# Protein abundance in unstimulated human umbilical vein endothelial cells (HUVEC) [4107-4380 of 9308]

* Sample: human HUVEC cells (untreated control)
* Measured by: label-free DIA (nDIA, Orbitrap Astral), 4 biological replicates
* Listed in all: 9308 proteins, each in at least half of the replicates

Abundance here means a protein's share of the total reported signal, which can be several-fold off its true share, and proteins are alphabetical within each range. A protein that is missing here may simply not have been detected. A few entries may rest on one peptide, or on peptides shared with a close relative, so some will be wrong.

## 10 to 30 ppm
gene	name
ABHD16A	Phosphatidylserine lipase ABHD16A
ACOT8	Acyl-coenzyme A thioesterase 8
ACSS2	Acetyl-coenzyme A synthetase, cytoplasmic
AGAP3	Arf-GAP with GTPase, ANK repeat and PH domain-containing protein 3
AKT1S1	Proline-rich AKT1 substrate 1
ALKBH5	RNA demethylase ALKBH5
AMFR	E3 ubiquitin-protein ligase AMFR
ANAPC1	Anaphase-promoting complex subunit 1
ANAPC4	Anaphase-promoting complex subunit 4
ANKLE2	Ankyrin repeat and LEM domain-containing protein 2
ANKS1A	Ankyrin repeat and SAM domain-containing protein 1A
AP4S1	AP-4 complex subunit sigma-1
APAF1	Apoptotic protease-activating factor 1
ARHGEF12	Rho guanine nucleotide exchange factor 12
ARHGEF28	Rho guanine nucleotide exchange factor 28
ARHGEF6	Rho guanine nucleotide exchange factor 6
ARIH2	E3 ubiquitin-protein ligase ARIH2
ARMC9	LisH domain-containing protein ARMC9
ARVCF	Splicing regulator ARVCF
ASAP2	Arf-GAP with SH3 domain, ANK repeat and PH domain-containing protein 2
ATP6V0C	V-type proton ATPase 16 kDa proteolipid subunit c
ATRX	Transcriptional regulator ATRX
B3GALT6	Beta-1,3-galactosyltransferase 6
B4GALT7	Beta-1,4-galactosyltransferase 7
BAZ1A	Bromodomain adjacent to zinc finger domain protein 1A
BCAS3	BCAS3 microtubule associated cell migration factor
BICD1	Protein bicaudal D homolog 1
BORCS5	BLOC-1-related complex subunit 5
BUD23	18S rRNA (guanine-N(7))-methyltransferase
C17orf75	Protein Njmu-R1
C1QTNF6	Complement C1q tumor necrosis factor-related protein 6
C2CD5	C2 domain-containing protein 5
CAMK1	Calcium/calmodulin-dependent protein kinase type 1
CANT1	Soluble calcium-activated nucleotidase 1
CARD11	Caspase recruitment domain-containing protein 11
CCNY	Cyclin-Y
CD82	CD82 antigen
CDC42EP1	Cdc42 effector protein 1
CDH5	Cadherin-5
CENPV	Centromere protein V
CEP250	Centrosome-associated protein CEP250
CHM	Rab proteins geranylgeranyltransferase component A 1
CHPF2	Chondroitin sulfate glucuronyltransferase
CHRAC1	Chromatin accessibility complex protein 1
CHST14	Carbohydrate sulfotransferase 14
CKM	Creatine kinase M-type
CLP1	Polyribonucleotide 5'-hydroxyl-kinase Clp1
CMTM7	CKLF-like MARVEL transmembrane domain-containing protein 7
CNBP	CCHC-type zinc finger nucleic acid binding protein
CNN1	Calponin-1
CNPY4	Protein canopy homolog 4
COL6A1	Collagen alpha-1(VI) chain
COMMD5	COMM domain-containing protein 5
COQ9	Ubiquinone biosynthesis protein COQ9, mitochondrial
CPSF4	Cleavage and polyadenylation specificity factor subunit 4
CRNKL1	Crooked neck-like protein 1
CRYBG1	Beta/gamma crystallin domain-containing protein 1
CSNK1E	Casein kinase I isoform epsilon
CTIF	CBP80/20-dependent translation initiation factor
CTU2	Cytoplasmic tRNA 2-thiolation protein 2
CUL7	Cullin-7
CYP20A1	Cytochrome P450 20A1
DAP	Death-associated protein 1
DAPK3	Death-associated protein kinase 3
DCHS1	Protocadherin-16
DDX51	ATP-dependent RNA helicase DDX51
DIS3L2	DIS3-like exonuclease 2
DMAP1	DNA methyltransferase 1-associated protein 1
DNTTIP2	Deoxynucleotidyltransferase terminal-interacting protein 2
DPH1	2-(3-amino-3-carboxypropyl)histidine synthase subunit 1
DYM	Dymeclin
EDEM3	ER degradation-enhancing alpha-mannosidase-like protein 3
EFR3A	Protein EFR3 homolog A
EHMT1	Histone-lysine N-methyltransferase EHMT1
EIF2D	Eukaryotic translation initiation factor 2D
ELAC1	Zinc phosphodiesterase ELAC protein 1
EMC4	ER membrane protein complex subunit 4
EPB41L1	Band 4.1-like protein 1
ERBB4	Receptor tyrosine-protein kinase erbB-4
ERCC3	General transcription and DNA repair factor IIH helicase/translocase subunit XPB
ERCC6	DNA excision repair protein ERCC-6
ERI1	3'-5' exoribonuclease 1
ERI3	ERI1 exoribonuclease 3
FAM177A1	Protein FAM177A1
FAM20B	Glycosaminoglycan xylosylkinase
FAM43A	Protein FAM43A
FAM83H	Protein FAM83H
FAM91A1	Protein FAM91A1
FCHO2	F-BAR domain only protein 2
FHL3	Four and a half LIM domains protein 3
FKBP7	Peptidyl-prolyl cis-trans isomerase FKBP7
FN3K	Fructosamine-3-kinase
FSD1	Fibronectin type III and SPRY domain-containing protein 1
FTO	Alpha-ketoglutarate-dependent dioxygenase FTO
GALM	Galactose mutarotase
GALNS	N-acetylgalactosamine-6-sulfatase
GALNT12	Polypeptide N-acetylgalactosaminyltransferase 12
GEMIN6	Gem-associated protein 6
GGA1	ADP-ribosylation factor-binding protein GGA1
GGA2	ADP-ribosylation factor-binding protein GGA2
GIT2	ARF GTPase-activating protein GIT2
GLE1	mRNA export factor GLE1
GNL2	Nucleolar GTP-binding protein 2
GNPDA2	Glucosamine-6-phosphate deaminase 2
GRAP	GRB2-related adapter protein
GRB10	Growth factor receptor-bound protein 10
GSKIP	GSK3B-interacting protein
GTF2H2	General transcription factor IIH subunit 2
GTF2H4	General transcription factor IIH subunit 4
GTF3C1	General transcription factor 3C polypeptide 1
GTF3C5	General transcription factor 3C polypeptide 5
IFITM2	Interferon-induced transmembrane protein 2
IGLL5	Immunoglobulin lambda-like polypeptide 5
INPP1	Inositol polyphosphate 1-phosphatase
IPO11	Importin-11
ITGAE	Integrin alpha-E
KDSR	3-ketodihydrosphingosine reductase
KIF3A	Kinesin-like protein KIF3A
LACTB2	Endoribonuclease LACTB2
LDAF1	Lipid droplet assembly factor 1
LIPA	Lysosomal acid lipase/cholesteryl ester hydrolase
LYRM4	LYR motif-containing protein 4
MAEA	E3 ubiquitin-protein transferase MAEA
MAP2K4	Dual specificity mitogen-activated protein kinase kinase 4
MAP2K6	Dual specificity mitogen-activated protein kinase kinase 6
MAP3K7	Mitogen-activated protein kinase kinase kinase 7
MAPK8IP3	C-Jun-amino-terminal kinase-interacting protein 3
MARK3	MAP/microtubule affinity-regulating kinase 3
MBTD1	MBT domain-containing protein 1
MDK	Midkine
MDP1	Magnesium-dependent phosphatase 1
MED17	Mediator of RNA polymerase II transcription subunit 17
MED25	Mediator of RNA polymerase II transcription subunit 25
METTL1	tRNA (guanine-N(7)-)-methyltransferase
METTL14	N(6)-adenosine-methyltransferase non-catalytic subunit METTL14
METTL16	RNA N(6)-adenosine-methyltransferase METTL16
MIER1	Mesoderm induction early response protein 1
MINK1	Misshapen-like kinase 1
MKRN2	E3 ubiquitin-protein ligase makorin-2
MMP2	72 kDa type IV collagenase
MMRN1	Multimerin-1
MOCS2	Molybdopterin synthase catalytic subunit
MORF4L1	Mortality factor 4-like protein 1
MRPL53	Large ribosomal subunit protein mL53
MRPS11	Small ribosomal subunit protein uS11m
MRPS21	Small ribosomal subunit protein bS21m
MRPS24	Small ribosomal subunit protein uS3m
MRPS30	Large ribosomal subunit protein mL65
MRTFB	Myocardin-related transcription factor B
MVB12A	Multivesicular body subunit 12A
MYCT1	Myc target protein 1
MZT2B	Mitotic-spindle organizing protein 2B
NARS2	Asparaginyl-tRNA synthetase
NAT14	Probable N-acetyltransferase 14
NAXD	ATP-dependent (S)-NAD(P)H-hydrate dehydratase
NCAPG	Condensin complex subunit 3
NEU2	Sialidase-2
NF1	Neurofibromin
NME2P1	Putative nucleoside diphosphate kinase
NSMCE3	Non-structural maintenance of chromosomes element 3 homolog
NUDT9	ADP-ribose pyrophosphatase, mitochondrial
OARD1	ADP-ribose glycohydrolase OARD1
OPA3	Optic atrophy 3 protein
OSBPL5	Oxysterol-binding protein-related protein 5
P3H2	Prolyl 3-hydroxylase 2
PACS2	Phosphofurin acidic cluster sorting protein 2
PARD3	Partitioning defective 3 homolog
PARP14	Protein mono-ADP-ribosyltransferase PARP14
PATL1	Protein PAT1 homolog 1
PCF11	Pre-mRNA cleavage complex 2 protein Pcf11
PET100	Protein PET100 homolog, mitochondrial
PHF23	PHD finger protein 23
PIP4K2C	Phosphatidylinositol 5-phosphate 4-kinase type-2 gamma
PLA2G15	Lysosomal phospholipase A and acyltransferase
PLD1	Phospholipase D1
PLEKHF2	Pleckstrin homology domain-containing family F member 2
PLGRKT	Plasminogen receptor (KT)
PLXND1	Plexin-D1
POGLUT1	Protein O-glucosyltransferase 1
POLA1	DNA polymerase alpha catalytic subunit
POLD3	DNA polymerase delta subunit 3
POLR2D	DNA-directed RNA polymerase II subunit RPB4
POLR3A	DNA-directed RNA polymerase III subunit RPC1
POLR3C	DNA-directed RNA polymerase III subunit RPC3
POP5	Ribonuclease P/MRP protein subunit POP5
PPP1R12C	Protein phosphatase 1 regulatory subunit 12C
PPP6R2	Serine/threonine-protein phosphatase 6 regulatory subunit 2
PREB	Guanine nucleotide-exchange factor SEC12
PRKAA2	5'-AMP-activated protein kinase catalytic subunit alpha-2
PRKCA	Protein kinase C alpha type
PRPF38A	Pre-mRNA-splicing factor 38A
PSMB10	Proteasome subunit beta type-10
PSMG3	Proteasome assembly chaperone 3
PTDSS2	Phosphatidylserine synthase 2
PTPN9	Tyrosine-protein phosphatase non-receptor type 9
PTPRA	Receptor-type tyrosine-protein phosphatase alpha
PUM2	Pumilio homolog 2
QSOX2	Sulfhydryl oxidase 2
QTRT2	Queuine tRNA-ribosyltransferase accessory subunit 2
RARS2	Probable arginine--tRNA ligase, mitochondrial
RBCK1	RanBP-type and C3HC4-type zinc finger-containing protein 1
RIC8B	Chaperone Ric-8B
RPF1	Ribosome production factor 1
RPIA	Ribose-5-phosphate isomerase
SELENOI	Ethanolaminephosphotransferase 1
SELENOK	Selenoprotein K
SELENOO	Protein adenylyltransferase SelO, mitochondrial
SHKBP1	SH3KBP1-binding protein 1
SIN3A	Paired amphipathic helix protein Sin3a
SIRT2	NAD-dependent protein deacetylase sirtuin-2
SLC27A1	Long-chain fatty acid transport protein 1
SLC33A1	Acetyl-coenzyme A transporter 1
SLC4A1AP	Kanadaptin
SLC7A6	Y+L amino acid transporter 2
SLC9A1	Sodium/hydrogen exchanger 1
SLFN11	Schlafen family member 11
SLIT2	Slit homolog 2 protein
SMAD2	Mothers against decapentaplegic homolog 2
SMG1	Serine/threonine-protein kinase SMG1
SNUPN	Snurportin-1
SPAST	Spastin
SPG21	Maspardin
SPINT1	Kunitz-type protease inhibitor 1
SRBD1	S1 RNA-binding domain-containing protein 1
SRXN1	Sulfiredoxin-1
STAT2	Signal transducer and activator of transcription 2
SYNJ1	Synaptojanin-1
SYVN1	E3 ubiquitin-protein ligase synoviolin
TACSTD2	Tumor-associated calcium signal transducer 2
TAF9	Transcription initiation factor TFIID subunit 9
TARBP2	RISC-loading complex subunit TARBP2
TBC1D20	TBC1 domain family member 20
TBCEL	Tubulin-specific chaperone cofactor E-like protein
TFB2M	Dimethyladenosine transferase 2, mitochondrial
THOC5	THO complex subunit 5
TIMM22	Mitochondrial import inner membrane translocase subunit Tim22
TK2	Thymidine kinase 2, mitochondrial
TMEM14C	Transmembrane protein 14C
TOP3B	DNA topoisomerase 3-beta-1
TOX3	TOX high mobility group box family member 3
TRAPPC2L	Trafficking protein particle complex subunit 2-like protein
TRMT5	tRNA (guanine(37)-N(1))-methyltransferase
TRRAP	Transformation/transcription domain-associated protein
TSSC4	U5 small nuclear ribonucleoprotein TSSC4
TXLNG	Gamma-taxilin
TYMP	Thymidine phosphorylase
UBAC1	Ubiquitin-associated domain-containing protein 1
UBB/UBC	Polyubiquitin-B
UBE2E2	Ubiquitin-conjugating enzyme E2 E2
UBL4A	Ubiquitin-like protein 4A
UBR1	E3 ubiquitin-protein ligase UBR1
UHRF2	E3 ubiquitin-protein ligase UHRF2
UQCRH	Cytochrome b-c1 complex subunit 6, mitochondrial
URB2	Unhealthy ribosome biogenesis protein 2 homolog
UTP25	U3 small nucleolar RNA-associated protein 25 homolog
UTP6	U3 small nucleolar RNA-associated protein 6 homolog
UVRAG	UV radiation resistance-associated gene protein
VCAN	Versican core protein
VKORC1	Vitamin K epoxide reductase complex subunit 1
VMP1	Vacuole membrane protein 1
VPS13D	Intermembrane lipid transfer protein VPS13D
VPS39	Vam6/Vps39-like protein
WDR48	WD repeat-containing protein 48
WIPI2	WD repeat domain phosphoinositide-interacting protein 2
WWTR1	WW domain-containing transcription regulator protein 1
XPO4	Exportin-4
XPO6	Exportin-6
YAP1	Transcriptional coactivator YAP1
YEATS4	YEATS domain-containing protein 4
ZC3HAV1L	Zinc finger CCCH-type antiviral protein 1-like
ZC3HC1	Zinc finger C3HC-type protein 1
ZNF346	Zinc finger protein 346
ZNF622	Cytoplasmic 60S subunit biogenesis factor ZNF622
ZNG1A	Zinc-regulated GTPase metalloprotein activator 1A